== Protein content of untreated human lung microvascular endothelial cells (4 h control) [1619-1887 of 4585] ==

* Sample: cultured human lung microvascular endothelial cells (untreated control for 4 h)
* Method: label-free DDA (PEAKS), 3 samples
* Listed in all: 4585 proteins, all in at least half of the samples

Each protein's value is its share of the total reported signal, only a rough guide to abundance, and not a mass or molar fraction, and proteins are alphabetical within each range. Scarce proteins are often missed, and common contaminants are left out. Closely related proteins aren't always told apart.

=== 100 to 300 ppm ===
gene	protein_name
ABI3BP	Target of Nesh-SH3
ABRAXAS2	BRISC complex subunit Abraxas 2
ACAD9	Complex I assembly factor ACAD9, mitochondrial
ACIN1	Apoptotic chromatin condensation inducer in the nucleus
ADAM10	Disintegrin and metalloproteinase domain-containing protein 10
ADPGK	ADP-dependent glucokinase
AIDA	Axin interactor, dorsalization-associated protein
AKAP8	A-kinase anchor protein 8
ALCAM	CD166 antigen
ALDH1B1	Aldehyde dehydrogenase X, mitochondrial
ALDH3A2	Aldehyde dehydrogenase family 3 member A2
ANKFY1	Rabankyrin-5
APPL1	DCC-interacting protein 13-alpha
ARHGEF1	Rho guanine nucleotide exchange factor 1
ARL1	ADP-ribosylation factor-like protein 1
ARL3	ADP-ribosylation factor-like protein 3
ARMCX3	Armadillo repeat-containing X-linked protein 3
ASAP1	Arf-GAP with SH3 domain, ANK repeat and PH domain-containing protein 1
ASH2L	Set1/Ash2 histone methyltransferase complex subunit ASH2
ATAD3A	ATPase family AAA domain-containing protein 3A
ATG3	Ubiquitin-like-conjugating enzyme ATG3
ATL3	Atlastin-3
ATP2B4	Plasma membrane calcium-transporting ATPase 4
ATP5IF1	ATPase inhibitor, mitochondrial
ATP6V1C1	V-type proton ATPase subunit C 1
ATP6V1G1	V-type proton ATPase subunit G 1
B2M	Beta-2-microglobulin
BOD1L1	Biorientation of chromosomes in cell division protein 1-like 1
BRIX1	Ribosome biogenesis protein BRX1 homolog
BRK1	Protein BRICK1
BUD31	Protein BUD31 homolog
BZW2	Basic leucine zipper and W2 domain-containing protein 2
CALCRL	Calcitonin gene-related peptide type 1 receptor
CBX5	Chromobox protein homolog 5
CCDC50	Coiled-coil domain-containing protein 50
CCDC6	Coiled-coil domain-containing protein 6
CD99	CD99 antigen
CDC42BPA	Serine/threonine-protein kinase MRCK alpha
CEMIP2	Cell surface hyaluronidase CEMIP2
CHD4	DNA helicase
CHERP	Calcium homeostasis endoplasmic reticulum protein
CLPTM1	Putative lipid scramblase CLPTM1
CLTB	Clathrin light chain B
CLTCL1	Clathrin heavy chain 2
COASY	Bifunctional coenzyme A synthase
COG2	Conserved oligomeric Golgi complex subunit 2
COL4A1	Collagen alpha-1(IV) chain
COL8A1	Collagen alpha-1(VIII) chain
COPG2	Coatomer subunit gamma-2
COX5A	Cytochrome c oxidase subunit 5A, mitochondrial
CPNE7	Copine-7
CSNK2A1	Casein kinase II subunit alpha
DAP3	Small ribosomal subunit protein mS29
DDRGK1	DDRGK domain-containing protein 1
DERA	Deoxyribose-phosphate aldolase
DHX38	Pre-mRNA-splicing factor ATP-dependent RNA helicase PRP16
DIS3	Exosome complex exonuclease RRP44
DNAJB1	DnaJ homolog subfamily B member 1
DNAJC13	DnaJ homolog subfamily C member 13
DNAJC8	DnaJ homolog subfamily C member 8
DOCK6	Dedicator of cytokinesis protein 6
DOCK9	Dedicator of cytokinesis protein 9
DPP4	Dipeptidyl peptidase 4
DRG2	Developmentally-regulated GTP-binding protein 2
DYNC1I2	Cytoplasmic dynein 1 intermediate chain 2
ECPAS	Proteasome adapter and scaffold protein ECM29
ECSCR	Endothelial cell-specific chemotaxis regulator
EFR3A	Protein EFR3 homolog A
EIF2A	Eukaryotic translation initiation factor 2A
EIF3G	Eukaryotic translation initiation factor 3 subunit G
EIF4E2	Eukaryotic translation initiation factor 4E type 2
EIF4H	Eukaryotic translation initiation factor 4H
ELAC2	Zinc phosphodiesterase ELAC protein 2
ELMOD2	ELMO domain-containing protein 2
EMC1	ER membrane protein complex subunit 1
EML3	Echinoderm microtubule-associated protein-like 3
ENO2	Gamma-enolase
EPS15	Epidermal growth factor receptor substrate 15
EPS15L1	Epidermal growth factor receptor substrate 15-like 1
ERGIC1	Endoplasmic reticulum-Golgi intermediate compartment protein 1
ESAM	Endothelial cell-selective adhesion molecule
EXOC4	Exocyst complex component 4
EXOSC3	Exosome complex component RRP40
FAF2	FAS-associated factor 2
FAM162A	Protein FAM162A
FAM98B	Protein FAM98B
FGD4	FYVE, RhoGEF and PH domain-containing protein 4
FKBP8	Peptidyl-prolyl cis-trans isomerase FKBP8
FTH1	Ferritin heavy chain
GALNT1	Polypeptide N-acetylgalactosaminyltransferase 1
GBF1	Golgi-specific brefeldin A-resistance guanine nucleotide exchange factor 1
GGT5	Glutathione hydrolase 5 proenzyme
GMFG	Glia maturation factor gamma
GMPPB	Mannose-1-phosphate guanylyltransferase catalytic subunit beta
GOLGB1	Golgin subfamily B member 1
GUK1	Guanylate kinase
H2AZ2	Histone H2A.V
HAT1	Histone acetyltransferase type B catalytic subunit
HCFC1	Host cell factor 1
HIP1	Huntingtin-interacting protein 1
HLA-B	HLA class I histocompatibility antigen, B alpha chain
HNRNPH2	Heterogeneous nuclear ribonucleoprotein H2
HPCAL1	Hippocalcin-like protein 1
HPRT1	Hypoxanthine-guanine phosphoribosyltransferase
HS1BP3	HCLS1-binding protein 3
HSD17B2	17-beta-hydroxysteroid dehydrogenase type 2
HSPE1-MOB4	10 kDa heat shock protein, mitochondrial
HTRA1	Serine protease HTRA1
HYPK	Huntingtin-interacting protein K
IDE	Insulin-degrading enzyme
IDH3A	Isocitrate dehydrogenase [NAD] subunit alpha, mitochondrial
IDI1	Isopentenyl-diphosphate Delta-isomerase 1
IFT74	Intraflagellar transport protein 74 homolog
IMPDH1	Inosine-5'-monophosphate dehydrogenase 1
IQGAP2	Ras GTPase-activating-like protein IQGAP2
ITGB4	Integrin beta-4
ITPA	Inosine triphosphate pyrophosphatase
ITPR2	Inositol 1,4,5-trisphosphate-gated calcium channel ITPR2
ITPRID2	Protein ITPRID2
JAM3	Junctional adhesion molecule C
KIFBP	KIF-binding protein
LBR	Delta(14)-sterol reductase LBR
LRPAP1	Alpha-2-macroglobulin receptor-associated protein
LRRFIP1	Leucine-rich repeat flightless-interacting protein 1
LSM1	U6 snRNA-associated Sm-like protein LSm1
LSM8	U6 snRNA-associated Sm-like protein LSm8
M6PR	Cation-dependent mannose-6-phosphate receptor
MAGT1	Dolichyl-diphosphooligosaccharide--protein glycosyltransferase subunit MAGT1
MAT2B	Methionine adenosyltransferase 2 subunit beta
MCM7	DNA replication licensing factor MCM7
METAP1	Methionine aminopeptidase 1
MRPL2	Large ribosomal subunit protein uL2m
MRPL44	Large ribosomal subunit protein mL44
MRPS28	Small ribosomal subunit protein bS1m
MTAP	S-methyl-5'-thioadenosine phosphorylase
MTHFD1L	Monofunctional C1-tetrahydrofolate synthase, mitochondrial
MTMR9	Myotubularin-related protein 9
MXRA7	Matrix-remodeling-associated protein 7
MYO1B	Unconventional myosin-Ib
NACA4P	Putative nascent polypeptide-associated complex subunit alpha-like protein
NDUFB9	NADH dehydrogenase [ubiquinone] 1 beta subcomplex subunit 9
NDUFS2	NADH dehydrogenase [ubiquinone] iron-sulfur protein 2, mitochondrial
NDUFV2	NADH dehydrogenase [ubiquinone] flavoprotein 2, mitochondrial
NIPSNAP2	Protein NipSnap homolog 2
NIPSNAP3A	Protein NipSnap homolog 3A
NPEPL1	Probable aminopeptidase NPEPL1
NRDC	Nardilysin
NUFIP2	FMR1-interacting protein NUFIP2
NUP155	Nuclear pore complex protein Nup155
NUP37	Nucleoporin Nup37
OS9	Protein OS-9
OSBPL8	Oxysterol-binding protein-related protein 8
OXSR1	Serine/threonine-protein kinase OSR1
P4HA1	Prolyl 4-hydroxylase subunit alpha-1
PAF1	RNA polymerase II-associated factor 1 homolog
PARK7	Parkinson disease protein 7
PARP12	Protein mono-ADP-ribosyltransferase PARP12
PDCD4	Programmed cell death protein 4
PDE2A	cGMP-dependent 3',5'-cyclic phosphodiesterase
PEDS1-UBE2V1	HCG2044781
PFAS	Phosphoribosylformylglycinamidine synthase
PFDN5	Prefoldin subunit 5
PGM2	Phosphopentomutase
PGP	Glycerol-3-phosphate phosphatase
PIN1	Peptidyl-prolyl cis-trans isomerase NIMA-interacting 1
PIP4K2C	Phosphatidylinositol 5-phosphate 4-kinase type-2 gamma
PITHD1	PITH domain-containing protein 1
PKN2	Serine/threonine-protein kinase N2
PLAUR	Urokinase plasminogen activator surface receptor
PLEKHO2	Pleckstrin homology domain-containing family O member 2
POFUT1	GDP-fucose protein O-fucosyltransferase 1
POR	NADPH--cytochrome P450 reductase
PPIL1	Peptidyl-prolyl cis-trans isomerase-like 1
PPP2R1B	Serine/threonine-protein phosphatase 2A 65 kDa regulatory subunit A beta isoform
PPP2R2A	Serine/threonine-protein phosphatase 2A 55 kDa regulatory subunit B alpha isoform
PPP2R5C	Serine/threonine-protein phosphatase 2A 56 kDa regulatory subunit gamma isoform
PPP4R1	Serine/threonine-protein phosphatase 4 regulatory subunit 1
PPP6R3	Serine/threonine-protein phosphatase 6 regulatory subunit 3
PRCP	Lysosomal Pro-X carboxypeptidase
PREX1	Phosphatidylinositol 3,4,5-trisphosphate-dependent Rac exchanger 1 protein
PRRC1	Protein PRRC1
PRSS23	Serine protease 23
PTGES2	Prostaglandin E synthase 2
PTK2	Non-specific protein-tyrosine kinase
PTPN11	Tyrosine-protein phosphatase non-receptor type 11
PTPN12	Tyrosine-protein phosphatase non-receptor type 12
PTPN23	Tyrosine-protein phosphatase non-receptor type 23
PYCR2	Pyrroline-5-carboxylate reductase 2
RAB3GAP1	Rab3 GTPase-activating protein catalytic subunit
RABEP1	Rab GTPase-binding effector protein 1
RACK1	Small ribosomal subunit protein RACK1
RAE1	mRNA export factor RAE1
RALB	Ras-related protein Ral-B
RBM10	RNA-binding protein 10
RBM14	RNA-binding protein 14
RBM25	RNA-binding protein 25
RBM39	RNA-binding protein 39
RCC1	Regulator of chromosome condensation
RDH11	Retinol dehydrogenase 11
RDH13	Retinol dehydrogenase 13
RELA	RELA protein
RETSAT	All-trans-retinol 13,14-reductase
RGS10	Regulator of G-protein signaling 10
RNF14	E3 ubiquitin-protein ligase RNF14
RPE	Ribulose-phosphate 3-epimerase
RPS27	Small ribosomal subunit protein eS27
RRM2B	Ribonucleoside-diphosphate reductase subunit M2 B
SACS	Sacsin
SART1	U4/U6.U5 tri-snRNP-associated protein 1
SCAMP3	Secretory carrier-associated membrane protein 3
SCYL1	N-terminal kinase-like protein
SDR39U1	Epimerase family protein SDR39U1
SEC16A	Protein transport protein Sec16A
SEC62	Translocation protein SEC62
SEPHS1	Selenide, water dikinase 1
SEPTIN8	Septin-8
SF1	Splicing factor 1
SH3BP4	SH3 domain-binding protein 4
SHMT2	Serine hydroxymethyltransferase, mitochondrial
SKIC2	Superkiller complex protein 2
SLC12A9	Solute carrier family 12 member 9
SLC25A12	Electrogenic aspartate/glutamate antiporter SLC25A12, mitochondrial
SLC25A20	Mitochondrial carnitine/acylcarnitine carrier protein
SLC35F6	Solute carrier family 35 member F6
SLC44A2	Choline transporter-like protein 2
SLK	STE20-like serine/threonine-protein kinase
SMC1A	Structural maintenance of chromosomes protein 1A
SNAP29	Synaptosomal-associated protein 29
SNRPB2	U2 small nuclear ribonucleoprotein B''
SNX4	Sorting nexin-4
SOAT1	Sterol O-acyltransferase 1
SORD	Sorbitol dehydrogenase
SPART	Spartin
SPTLC2	Serine palmitoyltransferase 2
SRP19	Signal recognition particle 19 kDa protein
SRP54	Signal recognition particle subunit SRP54
SRPRB	Signal recognition particle receptor subunit beta
SSRP1	FACT complex subunit SSRP1
STUB1	E3 ubiquitin-protein ligase CHIP
STXBP1	Syntaxin-binding protein 1
STXBP3	Syntaxin-binding protein 3
SUN2	SUN domain-containing protein 2
SUPT6H	Transcription elongation factor SPT6
SVIL	Supervillin
TACC1	Transforming acidic coiled-coil-containing protein 1
TBL1XR1	F-box-like/WD repeat-containing protein TBL1XR1
TCEAL3	Transcription elongation factor A protein-like 3
TM9SF3	Transmembrane 9 superfamily member 3
TMEM109	Voltage-gated monoatomic cation channel TMEM109
TMTC3	Protein O-mannosyl-transferase TMTC3
TOMM22	Mitochondrial import receptor subunit TOM22 homolog
TP53BP1	TP53-binding protein 1
TRAPPC8	Trafficking protein particle complex subunit 8
TSG101	Tumor susceptibility gene 101 protein
TSPAN14	Tetraspanin-14
UAP1L1	UDP-N-acetylhexosamine pyrophosphorylase-like protein 1
UBE2K	Ubiquitin-conjugating enzyme E2 K
UBE2O	(E3-independent) E2 ubiquitin-conjugating enzyme
UBE2Z	Ubiquitin-conjugating enzyme E2 Z
UNC13D	Protein unc-13 homolog D
UQCR10	Cytochrome b-c1 complex subunit 9
USP7	Ubiquitin carboxyl-terminal hydrolase 7
USP9X	Ubiquitin carboxyl-terminal hydrolase 9X
UVRAG	UV radiation resistance-associated gene protein
VANGL1	Vang-like protein 1
VPS51	Vacuolar protein sorting-associated protein 51 homolog
YES1	Tyrosine-protein kinase
ZC3H7A	Zinc finger CCCH domain-containing protein 7A
ZRANB2	Zinc finger Ran-binding domain-containing protein 2